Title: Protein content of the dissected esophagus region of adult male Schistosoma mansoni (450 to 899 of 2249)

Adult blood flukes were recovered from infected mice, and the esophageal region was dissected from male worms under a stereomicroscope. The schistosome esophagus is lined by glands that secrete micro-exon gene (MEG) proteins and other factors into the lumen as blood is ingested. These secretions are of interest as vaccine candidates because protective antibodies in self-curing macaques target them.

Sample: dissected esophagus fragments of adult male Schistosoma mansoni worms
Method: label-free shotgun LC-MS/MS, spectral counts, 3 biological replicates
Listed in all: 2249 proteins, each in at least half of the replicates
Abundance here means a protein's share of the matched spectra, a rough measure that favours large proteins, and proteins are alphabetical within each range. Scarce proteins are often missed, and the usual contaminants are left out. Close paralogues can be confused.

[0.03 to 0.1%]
Gene or accession,Name
A0A3G6V9T0,non-specific serine/threonine protein kinase
A0A3Q0KBB7,"Ndr family, putative"
A0A3Q0KBE3,Family M13 non-peptidase homologue (M13 family)
A0A3Q0KBG5,Fibrillin-2-like
A0A3Q0KBP6,Putative amidase
A0A3Q0KBU6,Polypeptide N-acetylgalactosaminyltransferase
A0A3Q0KBV4,Eukaryotic translation initiation factor 3 subunit I
A0A3Q0KC44,glycogenin glucosyltransferase
A0A3Q0KC80,Putative chaperone binding protein
A0A3Q0KCD9,BAT2_N domain-containing protein
A0A3Q0KCF3,Putative four and A half lim domains
A0A3Q0KCJ1,Glutamate--cysteine ligase
A0A3Q0KCR0,Putative ran-binding protein
A0A3Q0KCR1,Amino acid transporter
A0A3Q0KCZ4,Tubulin-specific chaperone A
A0A3Q0KD49,Putative alpha-glucosidase
A0A3Q0KDD5,GRIP domain-containing protein
A0A3Q0KDI9,mitogen-activated protein kinase kinase
A0A3Q0KDP5,"Troponin I (TnI), putative"
A0A3Q0KE19,ADP-ribosylation factor
A0A3Q0KE26,Putative importin-beta 3
A0A3Q0KE47,Putative serine/arginine rich splicing factor
A0A3Q0KE53,Proteasome subunit alpha type
A0A3Q0KEB6,Centromere protein F
A0A3Q0KEI3,Putative arginine/serine-rich splicing factor
A0A3Q0KEK4,Putative alpha-amylase
A0A3Q0KEP5,"NADH-ubiquinone oxidoreductase 75 kDa subunit, mitochondrial"
A0A3Q0KES4,peptidylprolyl isomerase
A0A3Q0KES8,Putative rab5
A0A3Q0KEU1,V-type proton ATPase subunit a
A0A3Q0KEX1,non-specific serine/threonine protein kinase
A0A3Q0KEX5,"Isoleucine--tRNA ligase, cytoplasmic"
A0A3Q0KF45,UDP-N-acetylglucosamine diphosphorylase
A0A3Q0KFK0,Putative histidine triad (Hit) protein
A0A3Q0KFM8,WD repeat-containing protein SL1-17
A0A3Q0KFR3,"Complexin, putative"
A0A3Q0KFV5,Putative kunitz-type protease inhibitor
A0A3Q0KGE3,Eukaryotic translation initiation factor 3 subunit B
A0A3Q0KGG3,MICOS complex subunit MIC60
A0A3Q0KGK8,Putative soluble NSF attachment protein (SNAP)
A0A3Q0KGQ2,"26S proteasome subunit S9, putative"
A0A3Q0KGS9,Putative dynactin subunit
A0A3Q0KGT2,GrpE protein homolog
A0A3Q0KGU6,Putative wd-repeat protein
A0A3Q0KGY0,Eh domain containing/past-1-related
A0A3Q0KH03,Dihydrolipoamide acetyltransferase component of pyruvate dehydrogenase complex
A0A3Q0KH17,Putative heat shock protein 70 (Hsp70)-interacting protein
A0A3Q0KH81,Proteasome subunit alpha type
A0A3Q0KHD4,Formin binding protein and related proteins
A0A3Q0KHK1,Neuroendocrine protein 7B2
A0A3Q0KHL3,"Hsp90 co-chaperone (Tebp), putative"
A0A3Q0KHP9,Putative platelet-activating factor acetylhydrolase ib
A0A3Q0KI24,Dymeclin
A0A3Q0KI67,V-type proton ATPase subunit
A0A3Q0KIP8,Putative phosphoglucomutase
A0A3Q0KIY2,Mannose-6-phosphate isomerase
A0A3Q0KIZ5,Regulator of microtubule dynamics protein 1
A0A3Q0KJ48,Aminopeptidase
A0A3Q0KJ51,"NADH dehydrogenase [ubiquinone] iron-sulfur protein 3, mitochondrial"
A0A3Q0KJB8,receptor protein-tyrosine kinase
A0A3Q0KJE0,116 kDa U5 small nuclear ribonucleoprotein component
A0A3Q0KJL0,Valine--tRNA ligase
A0A3Q0KJR0,Receptor expression-enhancing protein
A0A3Q0KJS3,Actin-related protein 2
A0A3Q0KJS6,Adenylate cyclase type 9
A0A3Q0KJY0,Hypoxanthine phosphoribosyltransferase
A0A3Q0KJY8,Reticulocalbin-3
A0A3Q0KKB5,Sh3-containing grb2-like protein 1 (Endophilin II)
A0A3Q0KKD2,Glycylpeptide N-tetradecanoyltransferase
A0A3Q0KKD3,Putative beta-arrestin 1
A0A3Q0KKN9,"ATP-binding cassette, sub-family E (Oabp),member, putative"
A0A3Q0KKU1,Putative endoplasmic reticulum oxidoreductin 1 (ERO1)
A0A3Q0KKX8,PDZ domain-containing protein
A0A3Q0KL23,"Lon protease homolog, mitochondrial"
A0A3Q0KL25,Serine/threonine-protein phosphatase
A0A3Q0KL50,Putative synapsin
A0A3Q0KL88,DUF2013 domain-containing protein
A0A3Q0KLB4,Ubiquitin carboxyl-terminal hydrolase
A0A3Q0KLC0,Malic enzyme
A0A3Q0KLF0,Nuclear movement protein related
A0A3Q0KLH2,Tyrosine--tRNA ligase
A0A3Q0KLQ5,Dynein light intermediate chain
A0A3Q0KLU8,Glucosidase 2 subunit beta
A0A3Q0KLW3,Alpha-mannosidase
A0A3Q0KM63,arginine--tRNA ligase
A0A3Q0KMA4,Putative malic enzyme
A0A3Q0KMJ7,Putative programmed cell death protein
A0A3Q0KML6,"Dynamin-associated protein, putative"
A0A3Q0KMP2,Phosphatidylinositol transfer protein
A0A3Q0KMR2,guanylate kinase
A0A3Q0KMX7,"Disulfide oxidoreductase, putative"
A0A3Q0KMZ7,SBF2 domain-containing protein
A0A3Q0KN12,Putative rab
A0A3Q0KN94,2-phosphoxylose phosphatase 1
A0A3Q0KNW9,Putative carboxypeptidase regulatory region-containing
A0A3Q0KP95,Putative cytosolic purine 5-nucleotidase
A0A3Q0KPK2,Phosphorylase b kinase regulatory subunit
A0A3Q0KPU0,"Proliferation-associated protein 2G4, 38kDa (M24 family)"
A0A3Q0KQ98,"Protein phosphatase 1 binding protein, putative"
A0A3Q0KQB7,Sugar nucleotide epimerase related
A0A3Q0KQP6,MRH domain-containing protein
A0A3Q0KRA8,Serine/threonine kinase
A0A3Q0KRG1,Phosphorylase b kinase regulatory subunit
A0A3Q0KRM8,ATP-dependent RNA helicase
A0A3Q0KRR9,Transmembrane 9 superfamily member
A0A3Q0KRS2,Putative wd-repeat protein
A0A3Q0KRT5,LIM domain-containing protein
A0A3Q0KRX1,Putative 4.1 G protein
A0A3Q0KRZ7,"Striatin, putative"
A0A3Q0KS26,Putative laminin gamma-1 chain
A0A3Q0KSF8,Glycerol-3-phosphate dehydrogenase
A0A3Q0KSP6,Peptide-methionine (R)-S-oxide reductase
A0A3Q0KSR3,Putative granulin
A0A3Q0KSY7,Transmembrane protein
A0A3Q0KTA0,Protein kinase domain-containing protein
A0A3Q0KTS9,"Cytoplasmic dynein intermediate chain 2, (Dhic-2), putative"
A0A3Q0KTW8,Synaptotagmin
A0A3Q0KU92,leucine--tRNA ligase
A0A3Q0KUT2,Dynein light chain
A0A3Q0KUT8,"ATP synthase-coupling factor 6, mitochondrial"
A0A3Q0KUV5,Putative ubiquitin fusion degradaton protein
A0A3Q0KV34,60S ribosomal protein L7a
A0A3Q0KV84,Eukaryotic translation initiation factor 3 subunit H
A0A3Q0KVB9,ATPase ASNA1 homolog
A0A3Q0KVC0,Putative cortactin
A0A3Q0KVF3,RNA helicase
A0A3Q0KVG0,Tubulin polymerization-promoting protein
A0A3Q0KVG2,Inorganic pyrophosphatase
A0A3Q0KVJ6,Homeobox protein six-related
A0A5K4E8I5,Sorting nexin
A0A5K4EIA9,Adducin related protein
A0A5K4ELC6,dynamin GTPase
A0A5K4EQ61,"Presequence protease, mitochondrial"
A0A5K4EV76,Putative clasp2 protein
A0A5K4EW27,Isocitrate dehydrogenase
A0A5K4EY01,S-methyl-5'-thioadenosine phosphorylase
A0A5K4EYW3,Eukaryotic translation initiation factor 2A
A0A5K4EZF7,Sidoreflexin
A0A5K4EZG3,BCL domain-containing protein
A0A5K4EZW0,Collagen IV NC1 domain-containing protein
A0A5K4EZZ9,Pyruvate kinase
A0A5K4F0B1,Transmembrane 9 superfamily member
A0A5K4F0J2,Aminotran_1_2 domain-containing protein
A0A5K4F0M9,Proteasome subunit alpha type
A0A5K4F0U1,Glycos_transf_1 domain-containing protein
A0A5K4F108,C2H2-type domain-containing protein
A0A5K4F174,Aspartyl aminopeptidase
A0A5K4F239,Integrin
A0A5K4F242,Signal recognition particle subunit SRP72
A0A5K4F2K4,guanylate kinase
A0A5K4F2K5,Developmentally regulated antigen 10.3
A0A5K4F2L7,Calpain catalytic domain-containing protein
A0A5K4F2P8,Protein SEC13 homolog
A0A5K4F2Q3,SHSP domain-containing protein
A0A5K4F2Y1,"Acetyl-CoA acetyltransferase, cytosolic"
A0A5K4F420,omega-amidase
A0A5K4F480,TGc domain-containing protein
A0A5K4F4D7,Leucine-rich repeat flightless-interacting protein 2
A0A5K4F4W9,Desmoplakin SH3 domain-containing protein
A0A5K4F5N0,Eukaryotic translation initiation factor 3 subunit G
A0A5K4F676,"Arginine/serine-rich splicing factor, putative"
A0A5K4F7F9,Dynein light chain
A0A5K4F8D5,UMP/CMP kinase
A0A5K4F8M9,FFD domain-containing protein
A0A5K4F8V1,F-actin-capping protein subunit beta
A0A5K4F9L9,Pre-mRNA-processing factor 19
A0A5K4F9P4,Glucose-6-phosphate 1-dehydrogenase
A0A5K4F9X3,Conserved plasma membrane protein
A0A5K4FAK2,Uncharacterized protein
A0A5K4FAR8,phospholipase A2
A0A5K4FBN8,"Complement component 1 Q subcomponent-binding protein, mitochondrial"
A0A5K4FBY9,40S ribosomal protein S8
A0A5K4FC02,Eukaryotic translation initiation factor 3 subunit L
A0A5K4FC78,Sulfhydryl oxidase
A0A5K4FCC7,Spc7 domain-containing protein
A0A5K4FCT1,Myosin regulatory light chain ef-hand protein
A0A5K4FF17,Ribosomal protein L19
A0A5K4FFE9,DDHD domain-containing protein
A0A5K4FG55,BAT2_N domain-containing protein
alpha-Int2,Integrin
alpha-Int3opt,Integrin
B8YCP4,Tegument-associated antigen
C0L926,peptidylamidoglycolate lyase
C1LZY9,Serine/threonine-protein phosphatase
C4Q2F2,"Calcyphosine/tpp, putative"
C4Q2I8,N-acyl-aliphatic-L-amino acid amidohydrolase
C4Q500,Caspase-3
C4Q7T4,"Nuclear protein localization, putative"
C4QB35,"Heterogeneous nuclear ribonucleoprotein l (Hnrnp l), putative"
C4QHD7,Histone H3
C4QJA1,F-ATPase delta subunit
C4QKQ7,"Fascin, putative"
C4QP66,26S proteasome non-ATPase regulatory subunit 13
C4QPK4,Eukaryotic translation initiation factor 2 subunit 2
c7587_g1_i1,60S ribosomal protein L18a
c7743_g1_i1,Uncharacterized protein
C7DPD5,cAMP-dependent protein kinase
CL3,Cathepsin L3
Cys,Cysteine protease inhibitor
dohh,Deoxyhypusine hydroxylase
G4LUJ6,Proteasome subunit beta
G4LUR0,"Serine/threonine protein phosphatase 2a regulatory subunit A, putative"
G4LV43,"Tropomyosin, putative"
G4LVE7,"ATP synthase f chain, mitochondrial-related"
G4LVS7,Fusion
G4LVU9,F-actin-capping protein subunit alpha
G4LX03,Adenosylhomocysteinase
G4LX25,RGS domain-containing protein
G4LX29,PID domain-containing protein
G4LXH7,Thioredoxin peroxidase
G4LXM5,Ubiquitin carboxyl-terminal hydrolase
G4LY60,Large ribosomal subunit protein eL33
G4LYA2,"Cysteine and histidine-rich domain (Chord)-containing, zinc binding protein, putative"
G4LZ24,"Cytochrome C1, putative"
G4LZ70,cysteine desulfurase
G4M014,Golgi resident protein GCP60
G4M0X2,"Ubiquilin 1,2, putative"
G4M103,Vesicular integral-membrane protein vip36 (Mannose-binding lectin 2)-related
G4M1G7,"Growth factor receptor-bound protein, putative"
G4M1N6,"Tropomyosin, putative"
G4V5P5,Large ribosomal subunit protein uL14
G4V5S1,Smp_200240
G4V5Y0,Isocitrate dehydrogenase
G4V5Z8,Tr-type G domain-containing protein
G4V6K8,Putative histone h1/h5
G4V6M3,DUF3421 domain-containing protein
G4V6P4,Putative 60s ribosomal protein L23a
G4V6P7,NDK domain-containing protein
G4V709,small monomeric GTPase
G4V7B6,Crp-related
G4V7D8,Aha1_N domain-containing protein
G4V7R9,Dolichyl-diphosphooligosaccharide--protein glycosyltransferase 48 kDa subunit
G4V8E4,RNA helicase
G4V8L2,protein-serine/threonine phosphatase
G4V926,proteasome endopeptidase complex
G4V9G5,Large ribosomal subunit protein uL11
G4V9S3,Putative membrane traffic protein
G4V9X6,"Putative glutaredoxin, grx"
G4VA12,Guanine nucleotide-binding protein subunit beta
G4VAK6,NSFL1 cofactor p47
G4VAQ6,Proteasome subunit beta
G4VBG6,Ferritin
G4VBJ2,Ubx6(Yeast)-related
G4VBN1,"Fragile X related 1, frx1"
G4VC56,Venom allergen-like (VAL) 11 protein
G4VDI4,dTMP kinase
G4VDJ6,ADP-ribosylation factor
G4VEA9,Large ribosomal subunit protein eL21
G4VEZ6,Secretory peptide
G4VFI4,Large ribosomal subunit protein P2
G4VFN5,Putative prefoldin subunit 2
G4VFX0,Putative tropinone reductase
G4VG38,Large ribosomal subunit protein uL6
G4VG42,Dipeptidyl peptidase 1
G4VGA5,Sodium/potassium-transporting ATPase subunit alpha
G4VGM8,Putative nascent polypeptide associated complex alpha subunit (Nac alpha)
G4VGR1,Putative 30s ribosomal protein S8
G4VGX1,Putative actin-depolymerizing factor
G4VH46,Small ribosomal subunit protein uS5
G4VHQ2,3-hydroxyacyl-CoA dehydrogenase type-2
G4VHX9,Proteasome subunit alpha type-3
G4VI74,acetate--CoA ligase
G4VIL3,Putative 40s ribosomal protein S10
G4VJ11,"Aspartate--tRNA ligase, cytoplasmic"
G4VJ99,Putative heat shock protein
G4VJE7,Mesencephalic astrocyte-derived neurotrophic factor homolog
G4VK88,Snf7-related
G4VKC5,"Sec24-related C, d"
G4VKD5,26S proteasome subunit P28-related
G4VKY4,Tubulin alpha chain
G4VLA4,C2 NT-type domain-containing protein
G4VLL3,Transcription factor BTF3
G4VLR0,Phosphomannomutase
G4VLW1,Putative actin
G4VMA5,Large ribosomal subunit protein uL22
G4VMD4,Putative adenylsulfate kinase
G4VMJ9,Putative rac gtpase
G4VMK4,Putative thioredoxin-like protein
G4VMR7,Putative heat shock protein 70 (Hsp70)-interacting protein
G4VN13,ATP synthase F1 subunit epsilon
G4VN15,Voltage-dependent anion-selective channel protein 1
G4VN39,Putative signal transducing adapter molecule (Stam)
G4VN60,Putative nadh-ubiquinone oxidoreductase 42 kD subunit
G4VP62,carbonic anhydrase
G4VPD0,vesicle-fusing ATPase
G4VPP3,Ubiquitin-like modifier-activating enzyme 5
G4VPX8,alanine transaminase
G4VQJ3,Adenine phosphoribosyltransferase
G4VQS2,40S ribosomal protein S21
G4VR11,non-specific serine/threonine protein kinase
G4VR84,Putative calmodulin (CaM)
G4VRE1,Putative mitochondrial import receptor subunit tom40
G4VRF7,Putative junctophilin
G4VRF8,Putative l-lactate dehydrogenase
G4VRT6,Family S28 unassigned peptidase (S28 family)
G4VS06,Cytochrome-c oxidase
G4VS95,Tetraspanin
G4VSC8,Large ribosomal subunit protein eL28
G4VSL7,Obg-like ATPase 1
G4VSW3,Proteasome subunit beta
G4VT07,TPM domain-containing protein
G4VT15,UCR_hinge domain-containing protein
G4VTG3,Large ribosomal subunit protein eL6
G4VTQ0,SmKK7
G4VTR5,"Putative guanine nucleotide-binding protein beta 1, 4 (G protein beta1, 4)"
GPX1,Glutathione peroxidase
HMGB1,High mobility group B1
I4EC26,Putative dynein light chain
P08418,Heat shock 70 kDa protein homolog
P15964,Glutathione S-transferase class-mu 26 kDa isozyme
P42638,Tropomyosin-2
PNPO,pyridoxal 5'-phosphate synthase
PRMT1,type I protein arginine methyltransferase
PUR-alpha,PUR-alpha-like protein
Q15ES6,CDGSH iron-sulfur domain-containing protein 2 homologue
Q26444,Tubulin alpha chain
Q26554,Ras-related protein Rab-13
Q26572,Essential myosin light chain
Q27277,Y-box binding protein
Q3ZFF5,Serine/threonine-protein phosphatase
Q95WA1,glutamine--tRNA ligase
Q9NFN2,Serine/threonine-protein phosphatase
RPL13,Large ribosomal subunit protein eL13
S5TM20,Tropomyosin II isoform 16
Sm29,Sm29
SmTAL11,Tegumental antigen
SMV0119,Acidic leucine-rich nuclear phosphoprotein 32-related protein
TCTP,Translationally-controlled tumor protein homolog

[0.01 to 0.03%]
Id,Protein name
A0A3Q0KCM9,XPG_I_2 domain-containing protein
A0A3Q0KCQ0,Putative flotillin-1
A0A3Q0KCU0,Clathrin light chain
A0A3Q0KCX7,Isocitrate dehydrogenase
A0A3Q0KCZ7,Eh domain containing/past-1-related
A0A3Q0KD50,Reticulon-like protein
A0A3Q0KEJ3,"Thioredoxin (Mitochondrial), Trx M"
A0A3Q0KF23,Putative transforming acidic coiled-coil containing protein 1/2
A0A3Q0KF90,PDZ domain-containing protein
A0A3Q0KFK5,MICOS complex subunit MIC19
A0A3Q0KG77,Charged multivesicular body protein 1a
A0A3Q0KGV9,Ferritin
A0A3Q0KHV1,RNA-splicing ligase RtcB homolog
A0A3Q0KHY3,Putative tegumental protein
A0A3Q0KI75,Transmembrane protein tmp21-related
A0A3Q0KJE9,"DNAj homolog subfamily A member, putative"
A0A3Q0KJF0,protein-synthesizing GTPase
A0A3Q0KJS8,Large ribosomal subunit protein uL30
A0A3Q0KJX9,Sulfhydryl oxidase
A0A3Q0KK25,"NADH dehydrogenase [ubiquinone] 1 alpha subcomplex subunit 9, mitochondrial"
A0A3Q0KKY7,Putative scythe/bat3
A0A3Q0KM81,Calmodulin
A0A3Q0KM82,Putative udp-glucose glycoprotein:glucosyltransferase
A0A3Q0KP50,alpha-L-fucosidase
A0A3Q0KPQ7,"Cytochrome c oxidase subunit 5A, mitochondrial"
A0A3Q0KQF3,DUF5736 domain-containing protein
A0A3Q0KQL5,Putative multiple pdz domain protein
A0A3Q0KRJ1,Putative phosphatidylinositol-binding clathrin assembly protein
A0A3Q0KRS3,"Rab6, putative"
A0A3Q0KSI1,Putative sorting and assembly machinery (Sam50) protein
A0A3Q0KSQ0,Putative lung seven transmembrane receptor
A0A3Q0KSQ9,WD repeat-containing protein 47
A0A3Q0KSW7,"Ribosome-binding protein 1 (Ribosome receptor protein) (MRRp), putative"
A0A3Q0KT09,Putative immunoglobulin domain superfamily (Sensory guidance protein)
A0A3Q0KTJ0,Putative sperm nuclear basic protein PL-I isoform PLIb
A0A3Q0KTT1,Putative cellular nucleic acid binding protein
A0A3Q0KUG7,Ceramidase
A0A5K4ECU1,ZP domain-containing protein
A0A5K4EFG5,Putative cyln2 (Cytoplasmic linker protein-115) (Clip-115)
A0A5K4EK18,Phospholipid-transporting ATPase
A0A5K4EKH2,SRP40_C domain-containing protein
A0A5K4EMY1,Tripeptidyl-peptidase 2
A0A5K4EPN2,Putative smap1
A0A5K4EVN5,GOLD domain-containing protein
A0A5K4EXR0,Uncharacterized protein
A0A5K4F079,Proteasome subunit beta
A0A5K4F1D1,C-type lectin domain-containing protein
A0A5K4F3M5,AMP deaminase
A0A5K4F4D1,ACB domain-containing protein
A0A5K4F5C0,Pre-mRNA-processing-splicing factor 8
A0A5K4F6R0,GDNF domain-containing protein
A0A5K4F6V1,Dynein light chain
A0A5K4F882,phosphoinositide 5-phosphatase
A0A5K4F8L2,Mitochondrial import inner membrane translocase subunit
A0A5K4FAC5,Sodium/potassium-transporting ATPase subunit beta
A0A5K4FAY3,ATP citrate synthase
A0A5K4FB81,CPSF_A domain-containing protein
A0A5K4FBP2,DUF3421 domain-containing protein
A0A5K4FC35,Complex I-49kD
A0A5K4FD47,Inositol-1-monophosphatase
A0A5K4FDT4,TIP120 domain-containing protein
A0A5K4FER3,VHS-domain-containing protein
A0A5K4FGW4,Usp domain-containing protein
A0AA82N7T2,Ras-related protein Rab-25
ATPDase1,ATP-diphosphohydrolase 1
B8Y6H3,DIF_5
C4Q4G9,Glycosyl transferase
C4QU02,Small ribosomal subunit protein uS9
c5482_g1_i1,Thioredoxin domain-containing protein 17
c7454_g2_i1,LIM zinc-binding domain-containing protein
c797_g1_i1,MICOS complex subunit MIC10
G4LUA3,P25 alpha-related
G4LVB6,F-ATPase gamma subunit
G4LY37,Importin subunit alpha
G4LYE6,Proteasome subunit beta
G4LZ44,"Rna-binding protein 12 (Sh3/ww domain anchor protein in the nucleus) (Swan), putative"
G4LZ69,Proteasome subunit alpha type
G4LZA8,Prohormone-4
G4M074,IST1 homolog
G4V5L5,DUF1681 domain-containing protein
G4V6T7,Ovule protein
G4V705,Putative methionyl-tRNA synthetase
G4V9X4,Rhodanese domain-containing protein
G4V9Y3,Putative transmembrane transport protein
G4VAZ9,Aldedh domain-containing protein
G4VBI3,Putative snare protein ykt6
G4VC21,PPM-type phosphatase domain-containing protein
G4VCS4,Pre-mRNA-splicing factor SYF2
G4VD99,Methionine aminopeptidase 2
G4VDH7,Small ribosomal subunit protein uS17
G4VE33,ribose-phosphate diphosphokinase
G4VEK3,DnaJ homolog subfamily B member 9
G4VEV6,Cathepsin D (A01 family)
G4VEY4,"Enoyl-[acyl-carrier-protein] reductase, mitochondrial"
G4VF81,Large ribosomal subunit protein eL27
G4VG79,"Alpha-1,3/1,6-mannosyltransferase ALG2"
G4VGF4,S-phase kinase-associated protein 1
G4VGU2,Putative chloride intracellular channel
G4VJT2,Large ribosomal subunit protein uL1
G4VL25,Elongin-C
G4VLH7,Dynactin subunit 4
G4VLN8,40S ribosomal protein S24
G4VMP1,Arp2/3 complex 34 kDa subunit
G4VN61,Histone H2A
G4VNA0,NADH dehydrogenase [ubiquinone] 1 beta subcomplex subunit 9
G4VQH7,Microtubule-associated protein RP/EB family member 1
G4VQJ4,Adenine phosphoribosyltransferase
G4VQW2,Large ribosomal subunit protein uL13
G4VR71,Small ribosomal subunit protein eS19
G4VR73,Putative dual-specificity phosphatase
G4VR86,Putative calmodulin-3 (CaM-3)
G4VRK9,PH domain-containing protein
G4VSI1,Actin-related protein 2/3 complex subunit 3
G4VSL0,Nucleolar protein 12
G4VSQ5,Superoxide dismutase
G4VTW5,Golgi SNAP receptor complex member 1
GMER,GDP-L-fucose synthase
IMP25,Vesicle-associated membrane protein 7
O17453,26S proteasome non-ATPase regulatory subunit 4
S5XLH6,Septin
SmPOH,26S proteasome non-ATPase regulatory subunit 14
StoLP-2,Stomatin-like protein 2